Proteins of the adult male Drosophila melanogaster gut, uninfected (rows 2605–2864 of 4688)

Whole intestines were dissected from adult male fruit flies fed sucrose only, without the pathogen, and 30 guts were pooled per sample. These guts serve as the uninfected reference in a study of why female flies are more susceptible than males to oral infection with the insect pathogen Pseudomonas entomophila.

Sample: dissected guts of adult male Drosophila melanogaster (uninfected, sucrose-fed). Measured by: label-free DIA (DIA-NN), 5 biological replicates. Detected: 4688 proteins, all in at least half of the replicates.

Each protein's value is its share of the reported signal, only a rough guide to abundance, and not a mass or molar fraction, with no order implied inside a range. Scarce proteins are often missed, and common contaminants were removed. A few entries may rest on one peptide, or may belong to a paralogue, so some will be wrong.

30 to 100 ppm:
symbol	accession	protein_name
Amun	Q9VYV4	Amun, isoform A
Ar7	Q9VTL0	FI19917p1
BEST:GH10831	Q6NMY2	RH54371p
Cbp20	Q9V3L6	Nuclear cap-binding protein subunit 2
CG33187	Q8INP3	Uncharacterized protein, isoform B
CG43427	Q0KIC3	Uncharacterized protein CG43427
CG6659	Q9VWR8	C-mannosyltransferase dpy-19 homolog
CG6724	Q9VKQ3	Ribosome biogenesis protein WDR12 homolog
Coq7	Q9W3W4	5-demethoxyubiquinone hydroxylase, mitochondrial
COX7B	Q9VVG5	RH19679p
CRIF	Q9VP13	Growth arrest and DNA damage-inducible proteins-interacting protein 1
Cyp6t1	Q9VRI9	Probable cytochrome P450 6t1
Cyt-b5-r	P19967	Cytochrome b5-related protein
Dis3l2	Q8IRJ7	Dis3 like 3'-5' exoribonuclease 2, isoform C
Dmel\CG10375	Q9VCH9	LD07883p
Dmel\CG10418	Q9VTW6	U6 snRNA-associated Sm-like protein LSm2
Dmel\CG12123	Q9W3F5	GH02722p
Dmel\CG17508	A1Z6G4	RE41154p1
Dmel\CG1983	Q9VA97	Pyridoxal phosphate homeostasis protein
Dmel\CG2233	Q9W3L4	GH20802p
Dmel\CG3847	Q9W403	LD24968p
Dmel\CG5726	Q7JRH5	RE28271p
Dmel\CG6013	Q9VE08	GH10002p
Dmel\CG6602	Q9VRT5	Uncharacterized protein
Dmel\CG8080	A0A0B4KEG0	NAD kinase 2, mitochondrial
Dmel\CG9596	Q8MS69	tRNA (adenine(58)-N(1))-methyltransferase non-catalytic subunit TRM6
dpy	M9PB30	Dumpy, isoform Q
ebi	Q95RJ9	F-box-like/WD repeat-containing protein ebi
Edem2	Q9VK27	alpha-1,2-Mannosidase
Eglp2	A0A0C4DHF9	Entomoglyceroporin 2, isoform C
GPHR	Q3ZAN1	Golgi pH regulator
HP1c	Q9VCU6	Heterochromatin protein 1c
Hydr1	A1Z7Q7	Alpha/beta hydrolase 1, isoform A
Itpr	P29993	Inositol 1,4,5-trisphosphate receptor
jbug	A0A0B4KFF9	Jitterbug, isoform N
Klp10A	Q960Z0	Kinesin-like protein Klp10A
mat1	Q9VDC8	ATP synthase subunit C lysine N-methyltransferase
mio	Q9VQ89	GATOR2 complex protein Mio
mRpL55	Q9VE04	Large ribosomal subunit protein mL55
mRpS2	Q8MSS7	Mitochondrial ribosomal protein S2
mRpS23	Q8IP62	Mitochondrial ribosomal protein S23
mRpS29	Q9W253	Small ribosomal subunit protein mS29
Mulk	Q9VL10	Acylglycerol kinase, mitochondrial
neat	Q7K4I4	LD38576p
Nep2	A0A0B4K692	Neprilysin-2
Nepl19	Q9VAS1	Neprilysin-like 19
Nph	Q9VAC4	GEO09167p1
oys	Q6NN55	Lysophospholipid acyltransferase 6
Pcyt1	Q7K4C7	Choline-phosphate cytidylyltransferase
Pka-C2	P16911	cAMP-dependent protein kinase catalytic subunit 2
Pld	B7YZT5	Phospholipase
RpS15Ab	Q7KR04	Small ribosomal subunit protein uS8B
sicily	Q9VYS5	NADH dehydrogenase (ubiquinone) complex I, assembly factor 6 homolog
Syx5	Q24509	Syntaxin-5
Trabd	Q9VG01	RE12073p
Trs33	Q9VF82	Trafficking protein particle complex subunit 6B
Tsp42Ec	Q9NB13	Tetraspanin

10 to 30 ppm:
gene_name	accession	protein
Agpat2	Q7KTI0	1-acyl-sn-glycerol-3-phosphate acyltransferase
Alg11	Q9VP06	GDP-Man:Man(3)GlcNAc(2)-PP-Dol alpha-1,2-mannosyltransferase
Alg3	Q27333	Dolichyl-P-Man:Man5GlcNAc2-PP-dolichol alpha-1,3-mannosyltransferase Alg3
Alp12	Q9VIW9	Alkaline phosphatase
anne	A8DZ26	Cation-transporting ATPase
anon-EST:Posey214	Q9VZ01	NADH dehydrogenase [ubiquinone] flavoprotein 3, mitochondrial
anon-WO0118547.264	Q9VA92	RH14937p
anon-WO0172774.24	Q9Y114	UBX domain-containing protein 4
aPKC	A1Z9X0	Atypical protein kinase C
ATP7	Q9VYT4	P-type Cu(+) transporter
BCAS2	Q9VAY6	Pre-mRNA-splicing factor SPF27
BcDNA.GH02384	Q9I7L9	Uncharacterized protein, isoform A
BcDNA:GH07466	A0A0B4KH77	Uncharacterized protein, isoform D
BcDNA:LP07417	Q9W5E7	LP07417p
BcDNA:RE41194	Q9VWT7	GEO07745p1
Bet3	Q9VSY8	Trafficking protein particle complex subunit
betaG	Q1WWB7	IP10750p
BG:DS09217.4	M9NF32	Leucine carboxyl methyltransferase 1
Bin1	Q9VEX9	Histone deacetylase complex subunit SAP18
bocks	Q709R6	LEM domain-containing protein Bocksbeutel
bsk	P92208	Stress-activated protein kinase JNK
cad	P09085	Homeotic protein caudal
Cdk5	P48609	Cyclin-dependent kinase 5 homolog
CG11007	Q7JW12	Thioredoxin-related transmembrane protein 2 homolog
CG1295	M9MRV7	Uncharacterized protein, isoform C
CG14621	Q9VR50	Solute carrier family 35 member E1 homolog
CG15099	A1ZBE8	Protein DOP1 homolog
CG16933	Q8IPX4	Uncharacterized protein, isoform A
CG17528	Q7PLI7	Serine/threonine-protein kinase CG17528
CG2396	A1Z7K2	FI03455p
CG2811	Q9W0Y2	Putative gamma-glutamylcyclotransferase CG2811
CG30491;CG30495	Q7JUS1	NADP-retinol dehydrogenase
CG3817	Q9VFE6	RRP15-like protein
CG5181	Q9VM17	SOSS complex subunit B homolog
CG5543	Q9W1J3	Gastrulation defective protein 1 homolog
CG5741	M9PHU7	Uncharacterized protein, isoform G
CG9524	A8DYY1	Uncharacterized protein, isoform B
CG9776	Q9V468	Zinc finger matrin-type protein CG9776
CkIIbeta	P08182	Casein kinase II subunit beta
Coa7	Q9W5N0	Cytochrome c oxidase assembly factor 7 homolog
CrebB	Q9VWW0	Cyclic AMP response element-binding protein B
crol	O61360	CROL ALPHA
Csl4	Q9VKJ4	Csl4
Csp	Q03751	DnaJ homolog subfamily C member 5 homolog
CT34370	Q9VR55	LD29159p
cu	A8JQX3	Nocturnin
Cul1	Q24311	Cullin homolog 1
Cyp6u1	Q9V979	Probable cytochrome P450 6u1
Dgat2	Q7K1C2	Acyltransferase
dhd	P47938	Thioredoxin-1
Dhdds	Q9W3M6	Alkyl transferase
DIP1	Q9TW27	DISCO interacting protein 1, isoform D
Dmel\CG10910	A1ZB18	Uncharacterized protein
Dmel\CG10973	Q95RI2	LD28549p
Dmel\CG11679	Q9VXQ8	GM02445p
Dmel\CG1271	Q9VZV9	Putative glycerol kinase 5
Dmel\CG12868	Q4V4P1	IP04230p
Dmel\CG14210	Q9VWF8	Coiled-coil domain-containing protein 86
Dmel\CG14354	Q9VBL8	AT11648p
Dmel\CG1674	H9XVM9	Uncharacterized protein, isoform L
Dmel\CG16753	Q9VZV8	LD46404p
Dmel\CG17660	Q9VQ34	GH17801p
Dmel\CG18528	Q9VC87	RE57978p
Dmel\CG2100	Q9VNH2	GM13341p
Dmel\CG30054	Q0E9A7	Guanine nucleotide-binding protein subunit alpha
Dmel\CG3246	Q9VQR0	FI04421p
Dmel\CG33340	Q8IMW8	AT20732p
Dmel\CG33635	Q6II06	Vesicle transport protein
Dmel\CG3500	Q9W1R8	Protein TEX261
Dmel\CG42564	Q9VI17	SCP domain-containing protein
Dmel\CG43064	M9ND79	Uncharacterized protein, isoform A
Dmel\CG4563	Q9W171	RE01528p
Dmel\CG4593	Q9W3T2	Coiled-coil domain-containing protein 25
Dmel\CG4658	Q9VL57	RE10231p
Dmel\CG4849	Q9VAX8	116 kDa U5 small nuclear ribonucleoprotein component
Dmel\CG4860	Q9VGC2	Short-chain specific acyl-CoA dehydrogenase, mitochondrial
Dmel\CG5541	Q9VXZ2	RE23381p
Dmel\CG6067	Q9W452	Peptidase S1 domain-containing protein
Dmel\CG6337	Q7JYA0	RE20049p
Dmel\CG6454	Q8IMW9	Uncharacterized protein, isoform C
Dmel\CG6567	Q9VGV9	Palmitoyl-protein hydrolase
Dmel\CG7408	Q9VVM1	Uncharacterized protein, isoform B
Dmel\CG7739	Q9VUQ7	RE36966p
Dmel\CG8043	Q9VHN4	GH14121p
Dmel\CG8064	Q9VE98	GH01043p
Dmel\CG8545	A1Z909	LD11307p
Dmel\CG8547	Q0E980	Uncharacterized protein, isoform C
Dmel\CG8728	Q7K3W2	Mitochondrial-processing peptidase subunit alpha
Dmel\CG8925	Q9VEY1	Uncharacterized protein, isoform A
Dmel\CG9586	M9PD03	Coiled-coil domain-containing protein 43
DnaJ-H	M9PD23	DnaJ homolog, isoform C
dnc	Q9W4T4	3',5'-cyclic-AMP phosphodiesterase, isoform I
drpr	Q9W0A0	Protein draper
EG:39E1.2	O46079	Protein KTI12 homolog
EG:BACH48C10.5	X2JI50	Uncharacterized protein, isoform F
egl	Q9W1K4	Egalitarian, isoform B
eIF2Bbeta	O76863	EG:100G10.3 protein
eIF2Bgamma	A1ZA22	Eukaryotic translation initiation factor 2B subunit gamma
eIF3f1	Q9VN50	Eukaryotic translation initiation factor 3 subunit F-1
emp	Q9W0X0	Epithelial membrane protein, isoform B
Exo70	Q9VSJ8	Exocyst complex component 7
fmt	M9PEH8	Fiery mountain, isoform D
FucTC	P83088	Alpha-(1,3)-fucosyltransferase C
GalT1	A1Z8R6	Hexosyltransferase
Gld	P18173	Glucose dehydrogenase [FAD, quinone]
Gli	Q7KT70	FI18641p1
Gnpnat	Q9VAI0	Probable glucosamine 6-phosphate N-acetyltransferase
Grx3	Q9VJZ6	LD40224p
Gyf	Q7KQM6	GIGYF family protein Gyf
Hao	A1Z8D3	FMN hydroxy acid dehydrogenase domain-containing protein
HDAC6	M9PJN5	Histone deacetylase 6, isoform G
Hem	P55162	Membrane-associated protein Hem
hfp	Q8T6B9	Poly(U)-binding-splicing factor hfp
Hip14	Q9VUW9	Palmitoyltransferase Hip14
Hmgs	Q7K4Q9	Hydroxymethylglutaryl-CoA synthase
holn1	Q9VKV5	CD2 antigen cytoplasmic tail-binding protein 2 homolog
Hrd3	Q9V415	HMG-coA reductase degradation 3, isoform A
Hsp60B	Q9VPS5	60 kDa heat shock protein homolog 1, mitochondrial
ics	Q9V428	Icarus, isoform A
Idgf3	Q8MLZ7	Chitinase-like protein Idgf3
Irk2	A0A0B4LHI9	Inwardly rectifying potassium channel 2, isoform D
Itgbn	Q27591	Integrin beta-nu
koi	A0A0B4KEE4	Klaroid protein
l(2)SH0542	Q7KVF6	IP20706p
l(3)02640	Q9W0G4	Hydroxymethylbilane synthase
l(3)76BDm	Q9VW22	FI18195p1
l(3)87Df	Q9VG00	Cytochrome c oxidase assembly protein COX20, mitochondrial
LeuRS-m	Q9VZ82	Leucine--tRNA ligase
LPCAT	Q0KHU5	Lysophosphatidylcholine acyltransferase
LSm7	Q9VJI7	U6 snRNA-associated Sm-like protein LSm7
mahe	Q9W3M7	RNA helicase
mfrn	Q9VAY3	Mitoferrin
mib2	Q9VJ14	RING-type E3 ubiquitin transferase
Mipp2	Q9W438	Multiple inositol polyphosphate phosphatase 1
MKP-like	X2JEB8	Dual specificity protein phosphatase
Moca-cyp	Q9VAW1	Moca-cyp, isoform A
Mocs1	Q8IQF1	Molybdenum cofactor biosynthesis protein 1
mop	Q9VUH6	Myopic
mRpL11	Q9VFJ2	Large ribosomal subunit protein uL11m
mRpL9	Q9VF89	Large ribosomal subunit protein bL9m
mRpS16	Q9V6Y3	Small ribosomal subunit protein bS16m
mRpS35	Q9VZX6	LD06441p
Mtx2	Q9VW58	LD33138p
Ncc69	M9PI37	Sodium chloride cotransporter 69, isoform E
ncm	Q9VJ87	Pre-mRNA-splicing factor CWC22 homolog
ND-13A	Q9VMU0	NADH dehydrogenase [ubiquinone] iron-sulfur protein 6, mitochondrial
ND-15	Q7K1C0	NADH dehydrogenase [ubiquinone] iron-sulfur protein 5
Nelf-A	Q86NP2	Negative elongation factor A
Not1	A0A0B4LEZ3	Not1, isoform H
Nubp2	Q9VPD2	Cytosolic Fe-S cluster assembly factor Nubp2 homolog
Nup107	Q9V466	Nuclear pore complex protein Nup107
Nup154	Q9V463	Nuclear pore complex protein Nup154
Nup54	Q9V6B9	Probable nucleoporin Nup54
P5cr	Q9V3F8	Pyrroline-5-carboxylate reductase
par-6	O97111	LD29223p
Pax	Q2PDT4	Paxillin
PDZ-GEF	Q9VMF3	Dizzy isoform AII
Pgant5	Q6WV17	Polypeptide N-acetylgalactosaminyltransferase 5
PGRP-SB1	Q70PY2	Peptidoglycan-recognition protein SB1
Pi4KIIIalpha	M9PDM4	1-phosphatidylinositol 4-kinase
PIG-Wb	Q9W096	Phosphatidylinositol-glycan biosynthesis class W protein
Pkc98E	P13678	Protein kinase C
ppan	Q9VDE5	Protein Peter pan
PpV	Q27884	Serine/threonine-protein phosphatase 6 catalytic subunit
pre-mod(mdg4)-K	A0A0B4LHI2	Pre-mod(Mdg4)-K, isoform A
Prp31	Q9VUM1	U4/U6 small nuclear ribonucleoprotein Prp31
Prp5	Q9VXW2	RNA helicase
Rab4	Q7KY04	Small monomeric GTPase
Rab9	Q9VIW6	small monomeric GTPase
RhoGEF2	A1ZAN6	Rho guanine nucleotide exchange factor 2, isoform D
RpL7-like	Q9VKC1	IP16805p
S6k	Q94533	Ribosomal protein S6 kinase
SF1	Q9VEJ1	Branchpoint-bridging protein
Sil1	Q9VBV5	Nucleotide exchange factor Sil1
sm	A0A0B4K7I2	Smooth, isoform T
Sms	X2JGL7	Spermine synthase, isoform D
SNRPG	Q9VXE0	Probable small nuclear ribonucleoprotein G
SP191	Q8T429	AT20289p
SpdS	Q9VHA1	Spermidine synthase, isoform A
SPoCk	M9PG15	Secretory pathway calcium atpase, isoform G
Src64B	P00528	Tyrosine-protein kinase Src64B
Srp54	Q9VL71	LD29830p
Srrm234	A8JNI2	Serine-arginine repetitive matrix 2/3/4, isoform F
superdeath	Q7KRW4	Aminopeptidase
Syx7	Q7K0X9	LD23667p
Tao	Q0KHQ5	Serine/threonine-protein kinase Tao
TBC1D23	Q9VPW9	TBC1 domain family member 23
Tbc1d8-9	Q9VP46	GH16847p
TotC	Q8IN43	Protein Turandot C
Tpst	Q9VYB7	Protein-tyrosine sulfotransferase
Traf-like	Q8IR14	RE66324p
Tret1	A1Z8N1	Trehalose transporter 1
trio	Q7KVD1	Trio, isoform A
Trxr2	Q9VNT5	Thioredoxin reductase 2, mitochondrial
TSG101	Q9VVA7	Tumor suppressor protein 101
tst	Q9VCH8	LD23303p
Uqcc1	Q9VRZ7	Ubiquinol-cytochrome c reductase complex assembly factor 1
Use1	Q9VSU7	Vesicle transport protein USE1
Usp47	Q24574	Ubiquitin carboxyl-terminal hydrolase 47
Uxs	Q9VSE8	UDP-glucuronate decarboxylase
Wnk	M9PGC5	Serine/threonine-protein kinase Wnk
ZnT49B	A1Z935	Zinc transporter 9
Zpr1	Q9W379	Zinc finger protein ZPR1